# Left ventricular proteome in human non-peripartum dilated cardiomyopathy compared with non-failing donor hearts

Left ventricular myocardium from women with end-stage non-ischaemic dilated cardiomyopathy unrelated to pregnancy was compared with myocardium from female organ donors without heart disease. The patient tissue came from explanted hearts at transplantation or from left ventricular assist device implantation. Controls were matched for age, body mass index and HbA1c.

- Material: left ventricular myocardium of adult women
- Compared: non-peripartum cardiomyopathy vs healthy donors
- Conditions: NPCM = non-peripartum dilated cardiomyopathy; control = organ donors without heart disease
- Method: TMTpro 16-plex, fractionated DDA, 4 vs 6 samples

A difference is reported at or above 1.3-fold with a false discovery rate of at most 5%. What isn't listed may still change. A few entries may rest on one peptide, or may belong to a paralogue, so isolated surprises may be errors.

Of 8087 proteins compared, 140 were higher and 74 lower in “NPCM” than in “control”.

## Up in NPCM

| Symbol | Protein name | Fold change | Replicates agreeing |
| --- | --- | --- | --- |
| COL14A1 | Collagen alpha-1(XIV) chain | 3.7x | 4/4 |
| MDK | Midkine | 3.4x | 4/4 |
| HAPLN1 | Hyaluronan and proteoglycan link protein 1 | 3.2x | 4/4 |
| GPR180 | Integral membrane protein GPR180 | 3.1x | 4/4 |
| IGKV6-21 | Immunoglobulin kappa variable 6-21 | 2.9x | 4/4 |
| IGLV4-69 | Immunoglobulin lambda variable 4-69 | 2.9x | 4/4 |
| GPC6 | Glypican-6 | 2.8x | 4/4 |
| IGLL5 | Immunoglobulin lambda-like polypeptide 5 | 2.7x | 4/4 |
| IGHV2-26 | Immunoglobulin heavy variable 2-26 | 2.7x | 4/4 |
| FBLN5 | Fibulin-5 | 2.6x | 4/4 |
| SMOC2 | SPARC-related modular calcium-binding protein 2 | 2.6x | 4/4 |
| APOA4 | Apolipoprotein A-IV | 2.6x | 4/4 |
| LTBP2 | Latent-transforming growth factor beta-binding protein 2 | 2.4x | 4/4 |
| FETUB | Fetuin-B | 2.4x | 4/4 |
| IGHV3-7 | Immunoglobulin heavy variable 3-7 | 2.3x | 4/4 |
| IGLV2-8 | Immunoglobulin lambda variable 2-8 | 2.3x | 4/4 |
| IGLV3-12 | Immunoglobulin lambda variable 3-12 | 2.3x | 4/4 |
| IGKV4-1 | Immunoglobulin kappa variable 4-1 | 2.3x | 4/4 |
| SERPIND1 | Heparin cofactor 2 | 2.3x | 4/4 |
| THBS3 | Thrombospondin-3 | 2.3x | 4/4 |
| FRZB | Secreted frizzled-related protein 3 | 2.3x | 4/4 |
| IGHV5-51 | Immunoglobulin heavy variable 5-51 | 2.2x | 4/4 |
| IGLC7 | Immunoglobulin lambda constant 7 | 2.2x | 4/4 |
| MFAP4 | Microfibril-associated glycoprotein 4 | 2.2x | 4/4 |
| TCEAL5 | Transcription elongation factor A protein-like 5 | 2.2x | 4/4 |
| AEBP1 | Adipocyte enhancer-binding protein 1 | 2.2x | 4/4 |
| IGHG1 | Immunoglobulin heavy constant gamma 1 | 2.2x | 4/4 |
| IGKV1-16 | Immunoglobulin kappa variable 1-16 | 2.1x | 4/4 |
| IGHV3-38-3 | Probable non-functional immunoglobulin heavy variable 3-38-3 | 2.1x | 4/4 |
| ACTN1 | Alpha-actinin-1 | 2.1x | 4/4 |
| GPLD1 | Phosphatidylinositol-glycan-specific phospholipase D | 2.1x | 4/4 |
| HGFAC | Hepatocyte growth factor activator serine protease | 2.1x | 4/4 |
| F13B | Coagulation factor XIII B chain | 2.1x | 4/4 |
| IGLV3-19 | Immunoglobulin lambda variable 3-19 | 2x | 4/4 |
| IGKV3-20 | Immunoglobulin kappa variable 3-20 | 2x | 4/4 |
| EFEMP1 | EGF-containing fibulin-like extracellular matrix protein 1 | 2x | 4/4 |
| IGHG3 | Immunoglobulin heavy constant gamma 3 | 2x | 4/4 |
| TF | Serotransferrin | 2x | 4/4 |
| EFEMP2 | EGF-containing fibulin-like extracellular matrix protein 2 | 2x | 4/4 |
| APOA2 | Apolipoprotein A-II | 2x | 4/4 |
| IGHV1-2 | Immunoglobulin heavy variable 1-2 | 2x | 4/4 |
| IGKV3-7 | Probable non-functional immunoglobulin kappa variable 3-7 | 2x | 4/4 |
| COL12A1 | Collagen alpha-1(XII) chain | 1.9x | 4/4 |
| IGHV3-49 | Immunoglobulin heavy variable 3-49 | 1.9x | 4/4 |
| IGKC | Immunoglobulin kappa constant | 1.9x | 4/4 |
| MGMT | Methylated-DNA--protein-cysteine methyltransferase | 1.9x | 4/4 |
| AHSG | Alpha-2-HS-glycoprotein | 1.9x | 4/4 |
| ABHD18 | Protein ABHD18 | 1.9x | 4/4 |
| CLEC3B | Tetranectin | 1.9x | 4/4 |
| C8B | Complement component C8 beta chain | 1.9x | 4/4 |
| IGFBP3 | Insulin-like growth factor-binding protein 3 | 1.9x | 4/4 |
| FBLN1 | Fibulin-1 | 1.8x | 4/4 |
| C8A | Complement component C8 alpha chain | 1.8x | 4/4 |
| PLCE1 | 1-phosphatidylinositol 4,5-bisphosphate phosphodiesterase epsilon-1 | 1.8x | 4/4 |
| OGN | Mimecan | 1.8x | 4/4 |
| ALB | Albumin | 1.8x | 4/4 |
| KLKB1 | Plasma kallikrein | 1.8x | 4/4 |
| SDC2 | Syndecan-2 | 1.8x | 4/4 |
| HRG | Histidine-rich glycoprotein | 1.8x | 4/4 |
| PGLYRP2 | N-acetylmuramoyl-L-alanine amidase | 1.8x | 4/4 |
| ITIH1 | Inter-alpha-trypsin inhibitor heavy chain H1 | 1.8x | 4/4 |
| SNCA | Alpha-synuclein | 1.8x | 4/4 |
| ASDURF | ASNSD1 upstream open reading frame protein | 1.8x | 4/4 |
| BORCS8 | BLOC-1-related complex subunit 8 | 1.8x | 4/4 |
| MYH10 | Myosin-10 | 1.8x | 4/4 |
| LTBP4 | Latent-transforming growth factor beta-binding protein 4 | 1.7x | 4/4 |
| IGHV3-64 | Immunoglobulin heavy variable 3-64 | 1.7x | 4/4 |
| TTR | Transthyretin | 1.7x | 4/4 |
| IGHG2 | Immunoglobulin heavy constant gamma 2 | 1.7x | 4/4 |
| SERPINA4 | Kallistatin | 1.7x | 4/4 |
| IGFALS | Insulin-like growth factor-binding protein complex acid labile subunit | 1.7x | 4/4 |
| FZD1 | Frizzled-1 | 1.7x | 4/4 |
| PBLD | Phenazine biosynthesis-like domain-containing protein | 1.7x | 4/4 |
| ANTXR1 | Anthrax toxin receptor 1 | 1.7x | 4/4 |
| NAV2 | Neuron navigator 2 | 1.7x | 4/4 |
| TMEM47 | Transmembrane protein 47 | 1.7x | 4/4 |
| APOA1 | Apolipoprotein A-I | 1.7x | 4/4 |
| IGHV3-64D | Immunoglobulin heavy variable 3-64D | 1.7x | 4/4 |
| SERPINA5 | Plasma serine protease inhibitor | 1.7x | 4/4 |
| AFM | Afamin | 1.7x | 4/4 |
| ACTN4 | Alpha-actinin-4 | 1.7x | 4/4 |
| COLEC11 | Collectin-11 | 1.7x | 4/4 |
| C8G | Complement component C8 gamma chain | 1.6x | 4/4 |
| KNG1 | Kininogen-1 | 1.6x | 4/4 |
| SELENOP | Selenoprotein P | 1.6x | 4/4 |
| CRTC1 | CREB-regulated transcription coactivator 1 | 1.6x | 4/4 |
| OLFML3 | Olfactomedin-like protein 3 | 1.6x | 4/4 |
| IFRD1 | Interferon-related developmental regulator 1 | 1.6x | 4/4 |
| IGHV3-15 | Immunoglobulin heavy variable 3-15 | 1.6x | 4/4 |
| HLTF | Helicase-like transcription factor | 1.6x | 4/4 |
| IGKV1-27 | Immunoglobulin kappa variable 1-27 | 1.6x | 4/4 |
| PDE5A | cGMP-specific 3',5'-cyclic phosphodiesterase | 1.6x | 4/4 |
| SCAI | Protein SCAI | 1.5x | 4/4 |
| TNXB | Tenascin-X | 1.5x | 4/4 |
| LTBP3 | Latent-transforming growth factor beta-binding protein 3 | 1.5x | 4/4 |
| SERPINA6 | Corticosteroid-binding globulin | 1.5x | 4/4 |
| IGLL1 | Immunoglobulin lambda-like polypeptide 1 | 1.5x | 4/4 |
| ZEB2 | Zinc finger E-box-binding homeobox 2 | 1.5x | 4/4 |
| TRUB1 | Pseudouridylate synthase TRUB1 | 1.5x | 4/4 |
| MATN2 | Matrilin-2 | 1.5x | 4/4 |
| F11 | Coagulation factor XI | 1.5x | 4/4 |
| CLC | Galectin-10 | 1.5x | 4/4 |
| TGFB1I1 | Transforming growth factor beta-1-induced transcript 1 protein | 1.5x | 4/4 |
| IFIT2 | Interferon-induced protein with tetratricopeptide repeats 2 | 1.5x | 4/4 |
| RARRES2 | Retinoic acid receptor responder protein 2 | 1.5x | 4/4 |
| IGFBP5 | Insulin-like growth factor-binding protein 5 | 1.5x | 4/4 |
| FSCN1 | Fascin | 1.5x | 4/4 |
| PDLIM1 | PDZ and LIM domain protein 1 | 1.5x | 4/4 |
| LGALSL | Galectin-related protein | 1.5x | 4/4 |
| MASP1 | Mannan-binding lectin serine protease 1 | 1.5x | 4/4 |
| COL18A1 | Collagen alpha-1(XVIII) chain | 1.4x | 4/4 |
| HPX | Hemopexin | 1.4x | 4/4 |
| CDH1 | Cadherin-1 | 1.4x | 4/4 |
| SELP | P-selectin | 1.4x | 4/4 |
| ARHGAP1 | Rho GTPase-activating protein 1 | 1.4x | 4/4 |
| TGFBI | Transforming growth factor-beta-induced protein ig-h3 | 1.4x | 4/4 |
| IGF2 | Insulin-like growth factor 2 | 1.4x | 4/4 |
| SORBS3 | Vinexin | 1.4x | 4/4 |
| INPP4B | Inositol polyphosphate 4-phosphatase type II | 1.4x | 4/4 |
| SERPINC1 | Antithrombin-III | 1.4x | 4/4 |
| THY1 | Thy-1 membrane glycoprotein | 1.4x | 4/4 |
| NAAA | N-acylethanolamine-hydrolyzing acid amidase | 1.4x | 4/4 |
| SLC25A35 | Solute carrier family 25 member 35 | 1.4x | 4/4 |
| C6 | Complement component C6 | 1.4x | 4/4 |
| CACNA2D1 | Voltage-dependent calcium channel subunit alpha-2/delta-1 | 1.4x | 4/4 |
| RNF207 | RING finger protein 207 | 1.4x | 4/4 |
| LASP1 | LIM and SH3 domain protein 1 | 1.4x | 4/4 |
| CD74 | HLA class II histocompatibility antigen gamma chain | 1.4x | 4/4 |
| PJA1 | E3 ubiquitin-protein ligase Praja-1 | 1.4x | 4/4 |
| LIMCH1 | LIM and calponin homology domains-containing protein 1 | 1.4x | 4/4 |
| FHOD3 | FH1/FH2 domain-containing protein 3 | 1.4x | 4/4 |
| ALDH3A2 | Aldehyde dehydrogenase family 3 member A2 | 1.4x | 4/4 |
| PRPSAP2 | Phosphoribosyl pyrophosphate synthase-associated protein 2 | 1.4x | 4/4 |
| NR3C1 | Glucocorticoid receptor | 1.4x | 4/4 |
| RECK | Reversion-inducing cysteine-rich protein with Kazal motifs | 1.4x | 4/4 |
| PKIG | cAMP-dependent protein kinase inhibitor gamma | 1.3x | 4/4 |
| R3HDM2 | R3H domain-containing protein 2 | 1.3x | 4/4 |
| LTBP1 | Latent-transforming growth factor beta-binding protein 1 | 1.3x | 4/4 |
| NRBP2 | Nuclear receptor-binding protein 2 | 1.3x | 4/4 |
| VGLL4 | Transcription cofactor vestigial-like protein 4 | 1.3x | 4/4 |

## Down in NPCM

| Gene | Protein name | Fold change | Replicates agreeing |
| --- | --- | --- | --- |
| CHI3L1 | Chitinase-3-like protein 1 | 3.8x | 4/4 |
| SAA1 | Serum amyloid A-1 protein | 3.5x | 4/4 |
| LILRB3 | Leukocyte immunoglobulin-like receptor subfamily B member 3 | 3.1x | 4/4 |
| VSIG4 | V-set and immunoglobulin domain-containing protein 4 | 2.6x | 4/4 |
| CD163 | Scavenger receptor cysteine-rich type 1 protein M130 | 2.4x | 4/4 |
| SV2C | Synaptic vesicle glycoprotein 2C | 2.3x | 4/4 |
| CASKIN1 | Caskin-1 | 2.2x | 4/4 |
| SLC1A3 | Excitatory amino acid transporter 1 | 2.1x | 4/4 |
| PRODH | Proline dehydrogenase 1, mitochondrial | 2.1x | 4/4 |
| CHDH | Choline dehydrogenase, mitochondrial | 2x | 4/4 |
| QPRT | Nicotinate-nucleotide pyrophosphorylase [carboxylating] | 2x | 4/4 |
| CFLAR | CASP8 and FADD-like apoptosis regulator | 2x | 4/4 |
| DHRS7C | Dehydrogenase/reductase SDR family member 7C | 2x | 4/4 |
| SMTNL2 | Smoothelin-like protein 2 | 1.9x | 4/4 |
| RPH3A | Rabphilin-3A | 1.9x | 4/4 |
| CA14 | Carbonic anhydrase 14 | 1.8x | 4/4 |
| AAMDC | Mth938 domain-containing protein | 1.8x | 4/4 |
| SYN1 | Synapsin-1 | 1.7x | 4/4 |
| IMPA2 | Inositol monophosphatase 2 | 1.7x | 4/4 |
| PPL | Periplakin | 1.7x | 4/4 |
| HOOK1 | Protein Hook homolog 1 | 1.7x | 4/4 |
| SYT1 | Synaptotagmin-1 | 1.7x | 4/4 |
| SLC1A5 | Neutral amino acid transporter B(0) | 1.6x | 4/4 |
| PGAM2 | Phosphoglycerate mutase 2 | 1.6x | 4/4 |
| ETFRF1 | Electron transfer flavoprotein regulatory factor 1 | 1.6x | 4/4 |
| HYAL2 | Hyaluronidase-2 | 1.6x | 4/4 |
| IL17RA | Interleukin-17 receptor A | 1.6x | 4/4 |
| CES2 | Cocaine esterase | 1.5x | 4/4 |
| CKM | Creatine kinase M-type | 1.5x | 4/4 |
| RRP7A | Ribosomal RNA-processing protein 7 homolog A | 1.5x | 4/4 |
| ADGRG1 | Adhesion G-protein coupled receptor G1 | 1.5x | 4/4 |
| NCOA4 | Nuclear receptor coactivator 4 | 1.5x | 4/4 |
| NAMPT | Nicotinamide phosphoribosyltransferase | 1.5x | 4/4 |
| RABAC1 | Prenylated Rab acceptor protein 1 | 1.5x | 4/4 |
| MRPL34 | Large ribosomal subunit protein bL34m | 1.5x | 4/4 |
| ATG9A | Autophagy-related protein 9A | 1.5x | 4/4 |
| ABHD5 | 1-acylglycerol-3-phosphate O-acyltransferase ABHD5 | 1.5x | 4/4 |
| TH | Tyrosine 3-monooxygenase | 1.5x | 4/4 |
| JPH1 | Junctophilin-1 | 1.5x | 4/4 |
| IFNGR1 | Interferon gamma receptor 1 | 1.5x | 4/4 |
| HSP90AB4P | Putative heat shock protein HSP 90-beta 4 | 1.5x | 4/4 |
| MTIF3 | Translation initiation factor IF-3, mitochondrial | 1.5x | 4/4 |
| GLUL | Glutamine synthetase | 1.4x | 4/4 |
| SELENOK | Selenoprotein K | 1.4x | 4/4 |
| TBC1D25 | TBC1 domain family member 25 | 1.4x | 4/4 |
| SELENBP1 | Methanethiol oxidase | 1.4x | 4/4 |
| GSTM2 | Glutathione S-transferase Mu 2 | 1.4x | 4/4 |
| NUDT4 | Diphosphoinositol polyphosphate phosphohydrolase 2 | 1.4x | 4/4 |
| MAP2K6 | Dual specificity mitogen-activated protein kinase kinase 6 | 1.4x | 4/4 |
| ZBTB16 | Zinc finger and BTB domain-containing protein 16 | 1.4x | 4/4 |
| LYRM9 | LYR motif-containing protein 9 | 1.4x | 4/4 |
| PDE2A | cGMP-dependent 3',5'-cyclic phosphodiesterase | 1.4x | 4/4 |
| AURKAIP1 | Small ribosomal subunit protein mS38 | 1.4x | 4/4 |
| L1CAM | Neural cell adhesion molecule L1 | 1.4x | 4/4 |
| GLRX2 | Glutaredoxin-2, mitochondrial | 1.4x | 4/4 |
| ACACB | Acetyl-CoA carboxylase 2 | 1.4x | 4/4 |
| METTL5 | rRNA N(6)-adenosine-methyltransferase METTL5 | 1.4x | 4/4 |
| FAM107A | Actin-associated protein FAM107A | 1.4x | 4/4 |
| PGP | Glycerol-3-phosphate phosphatase | 1.4x | 4/4 |
| SEMA3B | Semaphorin-3B | 1.4x | 4/4 |
| CMC1 | COX assembly mitochondrial protein homolog | 1.4x | 4/4 |
| CD63 | CD63 antigen | 1.4x | 4/4 |
| KLHL31 | Kelch-like protein 31 | 1.3x | 4/4 |
| MRPL28 | Large ribosomal subunit protein bL28m | 1.3x | 4/4 |
| RETSAT | All-trans-retinol 13,14-reductase | 1.3x | 4/4 |
| ADAM15 | Disintegrin and metalloproteinase domain-containing protein 15 | 1.3x | 4/4 |
| HINT2 | Adenosine 5'-monophosphoramidase HINT2 | 1.3x | 4/4 |
| RAB1B | Ras-related protein Rab-1B | 1.3x | 4/4 |
| CKMT2 | Creatine kinase S-type, mitochondrial | 1.3x | 4/4 |
| MRPS24 | Small ribosomal subunit protein uS3m | 1.3x | 4/4 |
| PCCB | Propionyl-CoA carboxylase beta chain, mitochondrial | 1.3x | 4/4 |
| MRPS28 | Small ribosomal subunit protein bS1m | 1.3x | 4/4 |
| MACO1 | Macoilin | 1.3x | 4/4 |
| SLC4A7 | Sodium bicarbonate cotransporter 3 | 1.3x | 4/4 |

Extracellular matrix and matricellular proteins such as collagen XIV, fibulin-5, LTBP2, MFAP4, AEBP1 and SMOC2 are higher in cardiomyopathy, which fits fibrotic remodelling of the failing heart. Creatine kinase M-type and its mitochondrial isoform are lower, matching the known loss of the creatine energy shuttle in heart failure. Acute-phase and macrophage proteins (SAA1, CHI3L1, CD163, VSIG4) are lower in cardiomyopathy, which likely reflects inflammation in brain-dead donor hearts rather than disease, and the rise in immunoglobulins may partly reflect blood or plasma content.